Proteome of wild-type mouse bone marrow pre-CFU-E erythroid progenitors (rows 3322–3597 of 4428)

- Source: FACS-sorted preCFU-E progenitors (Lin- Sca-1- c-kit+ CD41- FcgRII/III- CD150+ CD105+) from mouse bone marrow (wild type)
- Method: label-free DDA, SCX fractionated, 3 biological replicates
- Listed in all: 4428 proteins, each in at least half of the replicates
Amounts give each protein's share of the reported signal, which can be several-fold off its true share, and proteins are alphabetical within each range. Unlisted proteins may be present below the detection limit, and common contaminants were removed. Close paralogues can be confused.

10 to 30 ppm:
{"gene name": "2310022A10Rik", "protein id": "Q8R3Y5", "name": "Uncharacterized protein C19orf47 homolog"}
{"gene name": "Aars2", "protein id": "Q14CH7", "name": "Alanine--tRNA ligase, mitochondrial"}
{"gene name": "Abcg2", "protein id": "Q7TMS5", "name": "Broad substrate specificity ATP-binding cassette transporter ABCG2"}
{"gene name": "Acad10", "protein id": "Q8K370", "name": "Acyl-CoA dehydrogenase family member 10"}
{"gene name": "Acad11", "protein id": "Q80XL6", "name": "Acyl-CoA dehydrogenase family member 11"}
{"gene name": "Acbd3", "protein id": "Q8BMP6", "name": "Golgi resident protein GCP60"}
{"gene name": "Acbd5", "protein id": "Q5XG73", "name": "Acyl-CoA-binding domain-containing protein 5"}
{"gene name": "Adgrg1", "protein id": "Q8K209", "name": "Adhesion G-protein coupled receptor G1"}
{"gene name": "Adissp", "protein id": "Q9D1K7", "name": "Adipose-secreted signaling protein"}
{"gene name": "Aftph", "protein id": "Q80WT5", "name": "Aftiphilin"}
{"gene name": "Aga", "protein id": "Q64191", "name": "N(4)-(beta-N-acetylglucosaminyl)-L-asparaginase"}
{"gene name": "Ago1", "protein id": "Q8CJG1", "name": "Protein argonaute-1"}
{"gene name": "Akap9", "protein id": "Q70FJ1", "name": "A-kinase anchor protein 9"}
{"gene name": "Akt1s1", "protein id": "Q9D1F4", "name": "Proline-rich AKT1 substrate 1"}
{"gene name": "Ankrd52", "protein id": "Q8BTI7", "name": "Serine/threonine-protein phosphatase 6 regulatory ankyrin repeat subunit C"}
{"gene name": "Apoo", "protein id": "Q9DCZ4", "name": "MICOS complex subunit Mic26"}
{"gene name": "Arap3", "protein id": "Q8R5G7", "name": "Arf-GAP with Rho-GAP domain, ANK repeat and PH domain-containing protein 3"}
{"gene name": "Arfgap3", "protein id": "Q9D8S3", "name": "ADP-ribosylation factor GTPase-activating protein 3"}
{"gene name": "Arfgef1", "protein id": "G3X9K3", "name": "Brefeldin A-inhibited guanine nucleotide-exchange protein 1"}
{"gene name": "Arhgap17", "protein id": "Q3UIA2", "name": "Rho GTPase-activating protein 17"}
{"gene name": "Arl14ep", "protein id": "Q8BIX3", "name": "ARL14 effector protein"}
{"gene name": "Armc6", "protein id": "Q8BNU0", "name": "Armadillo repeat-containing protein 6"}
{"gene name": "Asah1", "protein id": "Q9WV54", "name": "Acid ceramidase"}
{"gene name": "Ascc3", "protein id": "E9PZJ8", "name": "Activating signal cointegrator 1 complex subunit 3"}
{"gene name": "Atg2b", "protein id": "Q80XK6", "name": "Autophagy-related protein 2 homolog B"}
{"gene name": "Atp1b2", "protein id": "P14231", "name": "Sodium/potassium-transporting ATPase subunit beta-2"}
{"gene name": "Atp2a3", "protein id": "Q64518", "name": "Sarcoplasmic/endoplasmic reticulum calcium ATPase 3"}
{"gene name": "B3glct", "protein id": "Q8BHT6", "name": "Beta-1,3-glucosyltransferase"}
{"gene name": "Bag4", "protein id": "Q8CI61", "name": "BAG family molecular chaperone regulator 4"}
{"gene name": "Bcap29", "protein id": "Q61334", "name": "B-cell receptor-associated protein 29"}
{"gene name": "Bckdha", "protein id": "P50136", "name": "2-oxoisovalerate dehydrogenase subunit alpha, mitochondrial"}
{"gene name": "Bckdk", "protein id": "O55028", "name": "Branched-chain alpha-ketoacid dehydrogenase kinase"}
{"gene name": "Bcor", "protein id": "Q8CGN4", "name": "BCL-6 corepressor"}
{"gene name": "Bcs1l", "protein id": "Q9CZP5", "name": "Mitochondrial chaperone BCS1"}
{"gene name": "Bltp3a", "protein id": "B2KF50", "name": "Bridge-like lipid transfer protein family member 3A"}
{"gene name": "Bnip1", "protein id": "Q6QD59", "name": "Vesicle transport protein SEC20"}
{"gene name": "Borcs7", "protein id": "Q9CRC6", "name": "BLOC-1-related complex subunit 7"}
{"gene name": "Brd1", "protein id": "G5E8P1", "name": "Bromodomain-containing protein 1"}
{"gene name": "Brd8", "protein id": "Q8R3B7", "name": "Bromodomain-containing protein 8"}
{"gene name": "Cabin1", "protein id": "G3X8Q1", "name": "Calcineurin-binding protein cabin-1"}
{"gene name": "Camp", "protein id": "P51437", "name": "Cathelicidin antimicrobial peptide"}
{"gene name": "Ccdc25", "protein id": "Q78PG9", "name": "Coiled-coil domain-containing protein 25"}
{"gene name": "Ccdc6", "protein id": "D3YZP9", "name": "Coiled-coil domain-containing protein 6"}
{"gene name": "Cdk12", "protein id": "Q14AX6", "name": "Cyclin-dependent kinase 12"}
{"gene name": "Cdk5rap3", "protein id": "Q99LM2", "name": "CDK5 regulatory subunit-associated protein 3"}
{"gene name": "Cdt1", "protein id": "Q8R4E9", "name": "DNA replication factor Cdt1"}
{"gene name": "Cep97", "protein id": "Q9CZ62", "name": "Centrosomal protein of 97 kDa"}
{"gene name": "Cfap418", "protein id": "Q3UJP5", "name": "Cilia- and flagella-associated protein 418"}
{"gene name": "Chmp6", "protein id": "P0C0A3", "name": "Charged multivesicular body protein 6"}
{"gene name": "Cnpy4", "protein id": "Q8BQ47", "name": "Protein canopy homolog 4"}
{"gene name": "Cog3", "protein id": "Q8CI04", "name": "Conserved oligomeric Golgi complex subunit 3"}
{"gene name": "Cog4", "protein id": "Q8R1U1", "name": "Conserved oligomeric Golgi complex subunit 4"}
{"gene name": "Col1a2", "protein id": "Q01149", "name": "Collagen alpha-2(I) chain"}
{"gene name": "Commd8", "protein id": "Q9CZG3", "name": "COMM domain-containing protein 8"}
{"gene name": "Coq5", "protein id": "Q9CXI0", "name": "2-methoxy-6-polyprenyl-1,4-benzoquinol methylase, mitochondrial"}
{"gene name": "Cox7a2l", "protein id": "Q61387", "name": "Cytochrome c oxidase subunit 7A2-like, mitochondrial"}
{"gene name": "Cr1l", "protein id": "Q64735", "name": "Complement component receptor 1-like protein"}
{"gene name": "Crlf3", "protein id": "Q9Z2L7", "name": "Cytokine receptor-like factor 3"}
{"gene name": "Ctsl", "protein id": "P06797", "name": "Procathepsin L"}
{"gene name": "Cutc", "protein id": "Q9D8X1", "name": "Copper homeostasis protein cutC homolog"}
{"gene name": "Dis3l", "protein id": "Q8C0S1", "name": "DIS3-like exonuclease 1"}
{"gene name": "Dlgap4", "protein id": "B1AZP2", "name": "Disks large-associated protein 4"}
{"gene name": "Dnaaf5", "protein id": "B9EJR8", "name": "Dynein axonemal assembly factor 5"}
{"gene name": "Dnajc17", "protein id": "Q91WT4", "name": "DnaJ homolog subfamily C member 17"}
{"gene name": "Dnajc21", "protein id": "E9Q8D0", "name": "DnaJ homolog subfamily C member 21"}
{"gene name": "Dnmt3a", "protein id": "O88508", "name": "DNA (cytosine-5)-methyltransferase 3A"}
{"gene name": "Dnttip1", "protein id": "Q99LB0", "name": "Deoxynucleotidyltransferase terminal-interacting protein 1"}
{"gene name": "Dock7", "protein id": "Q8R1A4", "name": "Dedicator of cytokinesis protein 7"}
{"gene name": "Dph2", "protein id": "Q9CR25", "name": "2-(3-amino-3-carboxypropyl)histidine synthase subunit 2"}
{"gene name": "Dph5", "protein id": "Q9CWQ0", "name": "Diphthine methyl ester synthase"}
{"gene name": "Dpm1", "protein id": "O70152", "name": "Dolichol-phosphate mannosyltransferase subunit 1"}
{"gene name": "Dpp7", "protein id": "Q9ET22", "name": "Dipeptidyl peptidase 2"}
{"gene name": "Dtd2", "protein id": "Q8BHA3", "name": "D-aminoacyl-tRNA deacylase 2"}
{"gene name": "Echdc1", "protein id": "Q9D9V3", "name": "Ethylmalonyl-CoA decarboxylase"}
{"gene name": "Ecsit", "protein id": "Q9QZH6", "name": "Evolutionarily conserved signaling intermediate in Toll pathway, mitochondrial"}
{"gene name": "Eif1ad", "protein id": "Q3THJ3", "name": "Probable RNA-binding protein EIF1AD"}
{"gene name": "Eif4a2", "protein id": "P10630", "name": "Eukaryotic initiation factor 4A-II"}
{"gene name": "Eif4enif1", "protein id": "Q9EST3", "name": "Eukaryotic translation initiation factor 4E transporter"}
{"gene name": "Elmo2", "protein id": "Q8BHL5", "name": "Engulfment and cell motility protein 2"}
{"gene name": "Eno3", "protein id": "P21550", "name": "Beta-enolase"}
{"gene name": "Epb41l2", "protein id": "O70318", "name": "Band 4.1-like protein 2"}
{"gene name": "Evi2b", "protein id": "Q8VD58", "name": "Protein EVI2B"}
{"gene name": "Exoc1", "protein id": "Q8R3S6", "name": "Exocyst complex component 1"}
{"gene name": "Exoc5", "protein id": "Q3TPX4", "name": "Exocyst complex component 5"}
{"gene name": "Exoc6", "protein id": "Q8R313", "name": "Exocyst complex component 6"}
{"gene name": "Exoc8", "protein id": "Q6PGF7", "name": "Exocyst complex component 8"}
{"gene name": "Faim", "protein id": "Q9WUD8", "name": "Fas apoptotic inhibitory molecule 1"}
{"gene name": "Fam3c", "protein id": "Q91VU0", "name": "Protein FAM3C"}
{"gene name": "Fbxl8", "protein id": "Q8CIG9", "name": "F-box/LRR-repeat protein 8"}
{"gene name": "Fbxo22", "protein id": "Q78JE5", "name": "F-box only protein 22"}
{"gene name": "Fhip2a", "protein id": "Q8CDM8", "name": "FHF complex subunit HOOK interacting protein 2A"}
{"gene name": "Fiz1", "protein id": "Q9WTJ4", "name": "Flt3-interacting zinc finger protein 1"}
{"gene name": "Fkbp1a", "protein id": "P26883", "name": "Peptidyl-prolyl cis-trans isomerase FKBP1A"}
{"gene name": "Foxk1", "protein id": "P42128", "name": "Forkhead box protein K1"}
{"gene name": "Gabpb2", "protein id": "P81069", "name": "GA-binding protein subunit beta-2"}
{"gene name": "Gba1", "protein id": "P17439", "name": "Lysosomal acid glucosylceramidase"}
{"gene name": "Ggct", "protein id": "Q9D7X8", "name": "Gamma-glutamylcyclotransferase"}
{"gene name": "Gk/Gk2", "protein id": "Q64516", "name": "Glycerol kinase"}
{"gene name": "Golga7", "protein id": "Q91W53", "name": "Golgin subfamily A member 7"}
{"gene name": "Golph3l", "protein id": "Q8R088", "name": "Golgi phosphoprotein 3-like"}
{"gene name": "Gorasp2", "protein id": "Q99JX3", "name": "Golgi reassembly-stacking protein 2"}
{"gene name": "Gpatch1", "protein id": "Q9DBM1", "name": "G patch domain-containing protein 1"}
{"gene name": "Gripap1", "protein id": "Q8VD04", "name": "GRIP1-associated protein 1"}
{"gene name": "Gsk3b", "protein id": "Q9WV60", "name": "Glycogen synthase kinase-3 beta"}
{"gene name": "Gstt2", "protein id": "Q61133", "name": "Glutathione S-transferase theta-2"}
{"gene name": "Gtf2h1", "protein id": "Q9DBA9", "name": "General transcription factor IIH subunit 1"}
{"gene name": "Gtf3c2", "protein id": "Q8BL74", "name": "General transcription factor 3C polypeptide 2"}
{"gene name": "Guf1", "protein id": "Q8C3X4", "name": "Translation factor Guf1, mitochondrial"}
{"gene name": "H6pd", "protein id": "Q8CFX1", "name": "GDH/6PGL endoplasmic bifunctional protein"}
{"gene name": "Haus5", "protein id": "Q9D786", "name": "HAUS augmin-like complex subunit 5"}
{"gene name": "Hcfc2", "protein id": "Q9D968", "name": "Host cell factor 2"}
{"gene name": "Hira", "protein id": "Q61666", "name": "Protein HIRA"}
{"gene name": "Hirip3", "protein id": "Q8BLH7", "name": "HIRA-interacting protein 3"}
{"gene name": "Hsd17b11", "protein id": "Q9EQ06", "name": "Estradiol 17-beta-dehydrogenase 11"}
{"gene name": "Irf9", "protein id": "Q61179", "name": "Interferon regulatory factor 9"}
{"gene name": "Itgal", "protein id": "P24063", "name": "Integrin alpha-L"}
{"gene name": "Itm2b", "protein id": "O89051", "name": "Integral membrane protein 2B"}
{"gene name": "Jmjd1c", "protein id": "Q69ZK6", "name": "Probable JmjC domain-containing histone demethylation protein 2C"}
{"gene name": "Jmjd6", "protein id": "Q9ERI5", "name": "Bifunctional arginine demethylase and lysyl-hydroxylase JMJD6"}
{"gene name": "Kat8", "protein id": "Q9D1P2", "name": "Histone acetyltransferase KAT8"}
{"gene name": "Khdc4", "protein id": "Q3TCX3", "name": "KH homology domain-containing protein 4"}
{"gene name": "Kif20a", "protein id": "P97329", "name": "Kinesin-like protein KIF20A"}
{"gene name": "Klf1", "protein id": "E9QNP6", "name": "Kruppel-like transcription factor 1 (erythroid)"}
{"gene name": "Kras", "protein id": "P32883", "name": "GTPase KRas"}
{"gene name": "Krit1", "protein id": "Q6S5J6", "name": "Krev interaction trapped protein 1"}
{"gene name": "Ldah", "protein id": "Q8BVA5", "name": "Lipid droplet-associated hydrolase"}
{"gene name": "Lemd3", "protein id": "Q9WU40", "name": "Inner nuclear membrane protein Man1"}
{"gene name": "Lrrc20", "protein id": "Q8CI70", "name": "Leucine-rich repeat-containing protein 20"}
{"gene name": "Lsm1", "protein id": "Q8VC85", "name": "U6 snRNA-associated Sm-like protein LSm1"}
{"gene name": "Lyrm4", "protein id": "Q8K215", "name": "LYR motif-containing protein 4"}
{"gene name": "Mafk", "protein id": "Q61827", "name": "Transcription factor MafK"}
{"gene name": "Man2c1", "protein id": "Q91W89", "name": "Alpha-mannosidase 2C1"}
{"gene name": "Mbtd1", "protein id": "Q6P5G3", "name": "MBT domain-containing protein 1"}
{"gene name": "Mcfd2", "protein id": "Q8K5B2", "name": "Multiple coagulation factor deficiency protein 2 homolog"}
{"gene name": "Med24", "protein id": "Q99K74", "name": "Mediator of RNA polymerase II transcription subunit 24"}
{"gene name": "Mettl16", "protein id": "Q9CQG2", "name": "RNA N(6)-adenosine-methyltransferase METTL16"}
{"gene name": "Mindy1", "protein id": "Q76LS9", "name": "Ubiquitin carboxyl-terminal hydrolase MINDY-1"}
{"gene name": "Mink1", "protein id": "Q9JM52", "name": "Misshapen-like kinase 1"}
{"gene name": "Mipep", "protein id": "A6H611", "name": "Mitochondrial intermediate peptidase"}
{"gene name": "Mlh1", "protein id": "Q9JK91", "name": "DNA mismatch repair protein Mlh1"}
{"gene name": "Mlkl", "protein id": "Q9D2Y4", "name": "Mixed lineage kinase domain-like protein"}
{"gene name": "Mms19", "protein id": "Q9D071", "name": "MMS19 nucleotide excision repair protein homolog"}
{"gene name": "Mob2", "protein id": "Q8VI63", "name": "MOB kinase activator 2"}
{"gene name": "Mphosph6", "protein id": "Q9D1Q1", "name": "M-phase phosphoprotein 6"}
{"gene name": "Mrgbp", "protein id": "Q9DAT2", "name": "MRG/MORF4L-binding protein"}
{"gene name": "Mrpl2", "protein id": "Q9D773", "name": "Large ribosomal subunit protein uL2m"}
{"gene name": "Mrpl30", "protein id": "Q9D7N6", "name": "Large ribosomal subunit protein uL30m"}
{"gene name": "Mrpl32", "protein id": "Q9DCI9", "name": "Large ribosomal subunit protein bL32m"}
{"gene name": "Mrpl44", "protein id": "Q9CY73", "name": "Large ribosomal subunit protein mL44"}
{"gene name": "Mrpl54", "protein id": "Q9CPW3", "name": "Large ribosomal subunit protein mL54"}
{"gene name": "Mrps14", "protein id": "Q9CR88", "name": "Small ribosomal subunit protein uS14m"}
{"gene name": "Mtfr1l", "protein id": "Q9CWE0", "name": "Mitochondrial fission regulator 1-like"}
{"gene name": "Mthfs", "protein id": "Q9D110", "name": "5-formyltetrahydrofolate cyclo-ligase"}
{"gene name": "Myl11", "protein id": "P97457", "name": "Myosin regulatory light chain 11"}
{"gene name": "Naa11", "protein id": "Q3UX61", "name": "N-alpha-acetyltransferase 11"}
{"gene name": "Naa35", "protein id": "Q6PHQ8", "name": "N-alpha-acetyltransferase 35, NatC auxiliary subunit"}
{"gene name": "Nabp2", "protein id": "Q8R2Y9", "name": "SOSS complex subunit B1"}
{"gene name": "Napg", "protein id": "Q9CWZ7", "name": "Gamma-soluble NSF attachment protein"}
{"gene name": "Ncapg2", "protein id": "Q6DFV1", "name": "Condensin-2 complex subunit G2"}
{"gene name": "Nceh1", "protein id": "Q8BLF1", "name": "Neutral cholesterol ester hydrolase 1"}
{"gene name": "Nipsnap3b", "protein id": "Q9CQE1", "name": "Protein NipSnap homolog 3B"}
{"gene name": "Nmnat3", "protein id": "Q99JR6", "name": "Nicotinamide/nicotinic acid mononucleotide adenylyltransferase 3"}
{"gene name": "Nom1", "protein id": "Q3UFM5", "name": "Nucleolar MIF4G domain-containing protein 1"}
{"gene name": "Nsl1", "protein id": "Q8K305", "name": "Kinetochore-associated protein NSL1 homolog"}
{"gene name": "Nub1", "protein id": "P54729", "name": "NEDD8 ultimate buster 1"}
{"gene name": "Os9", "protein id": "Q8K2C7", "name": "Protein OS-9"}
{"gene name": "Pcbp3", "protein id": "P57722", "name": "Poly(rC)-binding protein 3"}
{"gene name": "Pcyt2", "protein id": "Q922E4", "name": "Ethanolamine-phosphate cytidylyltransferase"}
{"gene name": "Pdk1", "protein id": "Q8BFP9", "name": "[Pyruvate dehydrogenase (acetyl-transferring)] kinase isozyme 1, mitochondrial"}
{"gene name": "Pdpk1", "protein id": "Q9Z2A0", "name": "3-phosphoinositide-dependent protein kinase 1"}
{"gene name": "Pex14", "protein id": "Q9R0A0", "name": "Peroxisomal membrane protein PEX14"}
{"gene name": "Pex39", "protein id": "Q9D727", "name": "Peroxisomal biogenesis factor 39"}
{"gene name": "Phf10", "protein id": "Q9D8M7", "name": "PHD finger protein 10"}
{"gene name": "Pih1d1", "protein id": "Q9CQJ2", "name": "PIH1 domain-containing protein 1"}
{"gene name": "Pik3r4", "protein id": "Q8VD65", "name": "Phosphoinositide 3-kinase regulatory subunit 4"}
{"gene name": "Plek", "protein id": "Q9JHK5", "name": "Pleckstrin"}
{"gene name": "Pofut1", "protein id": "Q91ZW2", "name": "GDP-fucose protein O-fucosyltransferase 1"}
{"gene name": "Poglut2", "protein id": "Q9JHP7", "name": "Protein O-glucosyltransferase 2"}
{"gene name": "Polr3b", "protein id": "P59470", "name": "DNA-directed RNA polymerase III subunit RPC2"}
{"gene name": "Polr3e", "protein id": "Q9CZT4", "name": "DNA-directed RNA polymerase III subunit RPC5"}
{"gene name": "Ppfia1", "protein id": "B2RXW8", "name": "Ppfia1 protein"}
{"gene name": "Ppm1f", "protein id": "Q8CGA0", "name": "Protein phosphatase 1F"}
{"gene name": "Ppp1r21", "protein id": "Q3TDD9", "name": "Protein phosphatase 1 regulatory subunit 21"}
{"gene name": "Ppp2r5a", "protein id": "Q6PD03", "name": "Serine/threonine-protein phosphatase 2A 56 kDa regulatory subunit alpha isoform"}
{"gene name": "Ppp4c", "protein id": "P97470", "name": "Serine/threonine-protein phosphatase 4 catalytic subunit"}
{"gene name": "Prpf39", "protein id": "Q8K2Z2", "name": "Pre-mRNA-processing factor 39"}
{"gene name": "Ptcd2", "protein id": "Q8R3K3", "name": "Pentatricopeptide repeat-containing protein 2, mitochondrial"}
{"gene name": "Ptrhd1", "protein id": "D3Z4S3", "name": "Putative peptidyl-tRNA hydrolase PTRHD1"}
{"gene name": "Qtrt1", "protein id": "Q9JMA2", "name": "Queuine tRNA-ribosyltransferase catalytic subunit 1"}
{"gene name": "Rab38", "protein id": "Q8QZZ8", "name": "Ras-related protein Rab-38"}
{"gene name": "Rab5b", "protein id": "P61021", "name": "Ras-related protein Rab-5B"}
{"gene name": "Rabgef1", "protein id": "Q9JM13", "name": "Rab5 GDP/GTP exchange factor"}
{"gene name": "Rad51ap1", "protein id": "Q8C551", "name": "RAD51-associated protein 1"}
{"gene name": "Rap1a", "protein id": "P62835", "name": "Ras-related protein Rap-1A"}
{"gene name": "Rap2b/Rap2a", "protein id": "P61226", "name": "Ras-related protein Rap-2b"}
{"gene name": "Rbm43", "protein id": "Q99J64", "name": "RNA-binding protein 43"}
{"gene name": "Rmdn3", "protein id": "Q3UJU9", "name": "Regulator of microtubule dynamics protein 3"}
{"gene name": "Rnf181", "protein id": "Q9CY62", "name": "E3 ubiquitin-protein ligase RNF181"}
{"gene name": "Rp2", "protein id": "Q9EPK2", "name": "Protein XRP2"}
{"gene name": "Rragc", "protein id": "Q99K70", "name": "Ras-related GTP-binding protein C"}
{"gene name": "Rsbn1", "protein id": "Q80T69", "name": "Lysine-specific demethylase 9"}
{"gene name": "Rtn4ip1", "protein id": "Q924D0", "name": "NAD(P)H oxidoreductase RTN4IP1, mitochondrial"}
{"gene name": "Rwdd4", "protein id": "Q9CPR1", "name": "RWD domain-containing protein 4"}
{"gene name": "Sap130", "protein id": "Q8BIH0", "name": "Histone deacetylase complex subunit SAP130"}
{"gene name": "Sap30", "protein id": "O88574", "name": "Histone deacetylase complex subunit SAP30"}
{"gene name": "Scaf8", "protein id": "Q6DID3", "name": "SR-related and CTD-associated factor 8"}
{"gene name": "Scarb2", "protein id": "O35114", "name": "Lysosome membrane protein 2"}
{"gene name": "Scrn3", "protein id": "Q3TMH2", "name": "Secernin-3"}
{"gene name": "Sdhaf2", "protein id": "Q8C6I2", "name": "Succinate dehydrogenase assembly factor 2, mitochondrial"}
{"gene name": "Sec11a", "protein id": "Q9R0P6", "name": "Signal peptidase complex catalytic subunit SEC11A"}
{"gene name": "Sec24d", "protein id": "Q6NXL1", "name": "SEC24 homolog D, COPII coat complex component"}
{"gene name": "Selenoo", "protein id": "Q9DBC0", "name": "Protein adenylyltransferase SelO, mitochondrial"}
{"gene name": "Senp1", "protein id": "P59110", "name": "Sentrin-specific protease 1"}
{"gene name": "Setd7", "protein id": "Q8VHL1", "name": "Histone-lysine N-methyltransferase SETD7"}
{"gene name": "Sfxn2", "protein id": "Q925N2", "name": "Sideroflexin-2"}
{"gene name": "Sgpp1", "protein id": "Q9JI99", "name": "Sphingosine-1-phosphate phosphatase 1"}
{"gene name": "Sh3glb2", "protein id": "Q8R3V5", "name": "Endophilin-B2"}
{"gene name": "Sipa1", "protein id": "P46062", "name": "Signal-induced proliferation-associated protein 1"}
{"gene name": "Sirt1", "protein id": "Q923E4", "name": "NAD-dependent protein deacetylase sirtuin-1"}
{"gene name": "Skap2", "protein id": "Q3UND0", "name": "Src kinase-associated phosphoprotein 2"}
{"gene name": "Slfn9", "protein id": "B1ARD6", "name": "Schlafen family member 9"}
{"gene name": "Smyd2", "protein id": "Q8R5A0", "name": "N-lysine methyltransferase SMYD2"}
{"gene name": "Sp3", "protein id": "O70494", "name": "Transcription factor Sp3"}
{"gene name": "Spast", "protein id": "Q9QYY8", "name": "Spastin"}
{"gene name": "Sptlc1", "protein id": "O35704", "name": "Serine palmitoyltransferase 1"}
{"gene name": "Srgn", "protein id": "P13609", "name": "Serglycin"}
{"gene name": "Stambp", "protein id": "Q9CQ26", "name": "STAM-binding protein"}
{"gene name": "Stat6", "protein id": "P52633", "name": "Signal transducer and transcription activator 6"}
{"gene name": "Stx4", "protein id": "P70452", "name": "Syntaxin-4"}
{"gene name": "Sumf2", "protein id": "Q8BPG6", "name": "Inactive C-alpha-formylglycine-generating enzyme 2"}
{"gene name": "Svbp", "protein id": "Q99LQ4", "name": "Small vasohibin-binding protein"}
{"gene name": "Synj1", "protein id": "Q8CHC4", "name": "Synaptojanin-1"}
{"gene name": "Synrg", "protein id": "Q5SV85", "name": "Synergin gamma"}
{"gene name": "Taf5", "protein id": "Q8C092", "name": "Transcription initiation factor TFIID subunit 5"}
{"gene name": "Tapt1", "protein id": "Q4VBD2", "name": "Transmembrane anterior posterior transformation protein 1"}
{"gene name": "Tbk1", "protein id": "Q9WUN2", "name": "Serine/threonine-protein kinase TBK1"}
{"gene name": "Tes", "protein id": "P47226", "name": "Testin"}
{"gene name": "Thbs4", "protein id": "Q9Z1T2", "name": "Thrombospondin-4"}
{"gene name": "Timm21", "protein id": "Q8CCM6", "name": "Mitochondrial import inner membrane translocase subunit Tim21"}
{"gene name": "Tlk1", "protein id": "Q8C0V0", "name": "Serine/threonine-protein kinase tousled-like 1"}
{"gene name": "Tmx4", "protein id": "Q8C0L0", "name": "Thioredoxin-related transmembrane protein 4"}
{"gene name": "Tnfaip2", "protein id": "Q61333", "name": "Tumor necrosis factor alpha-induced protein 2"}
{"gene name": "Tpd52", "protein id": "Q62393", "name": "Tumor protein D52"}
{"gene name": "Tpk1", "protein id": "Q9R0M5", "name": "Thiamine pyrophosphokinase 1"}
{"gene name": "Tprn", "protein id": "A2AI08", "name": "Taperin"}
{"gene name": "Trappc12", "protein id": "Q8K2L8", "name": "Trafficking protein particle complex subunit 12"}
{"gene name": "Trappc5", "protein id": "Q9CQA1", "name": "Trafficking protein particle complex subunit 5"}
{"gene name": "Trip13", "protein id": "Q3UA06", "name": "Pachytene checkpoint protein 2 homolog"}
{"gene name": "Tsc22d4", "protein id": "Q9EQN3", "name": "TSC22 domain family protein 4"}
{"gene name": "Ttc7a", "protein id": "Q8BGB2", "name": "Tetratricopeptide repeat protein 7A"}
{"gene name": "Ttc9c", "protein id": "Q810A3", "name": "Tetratricopeptide repeat protein 9C"}
{"gene name": "Tut4", "protein id": "B2RX14", "name": "Terminal uridylyltransferase 4"}
{"gene name": "Ube2f", "protein id": "Q9CY34", "name": "NEDD8-conjugating enzyme UBE2F"}
{"gene name": "Ube2q1", "protein id": "Q7TSS2", "name": "Ubiquitin-conjugating enzyme E2 Q1"}
{"gene name": "Ube4a", "protein id": "E9Q735", "name": "Ubiquitin conjugation factor E4 A"}
{"gene name": "Ubr2", "protein id": "Q6WKZ8", "name": "E3 ubiquitin-protein ligase UBR2"}
{"gene name": "Ubxn6", "protein id": "Q99PL6", "name": "UBX domain-containing protein 6"}
{"gene name": "Ufl1", "protein id": "Q8CCJ3", "name": "E3 UFM1-protein ligase 1"}
{"gene name": "Usp8", "protein id": "Q80U87", "name": "Ubiquitin carboxyl-terminal hydrolase 8"}
{"gene name": "Vps11", "protein id": "Q91W86", "name": "Vacuolar protein sorting-associated protein 11 homolog"}
{"gene name": "Vps39", "protein id": "Q8R5L3", "name": "Vam6/Vps39-like protein"}
{"gene name": "Vps45", "protein id": "P97390", "name": "Vacuolar protein sorting-associated protein 45"}
{"gene name": "Vps50", "protein id": "Q8CI71", "name": "Syndetin"}
{"gene name": "Vti1b", "protein id": "O88384", "name": "Vesicle transport through interaction with t-SNAREs homolog 1B"}
{"gene name": "Wdr91", "protein id": "Q7TMQ7", "name": "WD repeat-containing protein 91"}
{"gene name": "Wrn", "protein id": "O09053", "name": "Bifunctional 3'-5' exonuclease/ATP-dependent helicase WRN"}
{"gene name": "Wrnip1", "protein id": "Q91XU0", "name": "ATPase WRNIP1"}
{"gene name": "Xpnpep3", "protein id": "B7ZMP1", "name": "Xaa-Pro aminopeptidase 3"}
{"gene name": "Zc3h7b", "protein id": "F8VPP8", "name": "Zinc finger CCCH type containing 7B"}
{"gene name": "Zfp362", "protein id": "B1ASA5", "name": "Zinc finger protein 362"}
{"gene name": "Zfp384", "protein id": "D3YX49", "name": "Zinc finger protein 384"}
{"gene name": "Zfx", "protein id": "P17012", "name": "Zinc finger X-chromosomal protein"}
{"gene name": "Znf280c", "protein id": "Q6P3Y5", "name": "Zinc finger protein 280C"}
{"gene name": "Znf346", "protein id": "Q9R0B7", "name": "Zinc finger protein 346"}
{"gene name": "Znf593", "protein id": "Q9DB42", "name": "Zinc finger protein 593"}
{"gene name": "Znf865", "protein id": "Q3U3I9", "name": "Zinc finger protein 865"}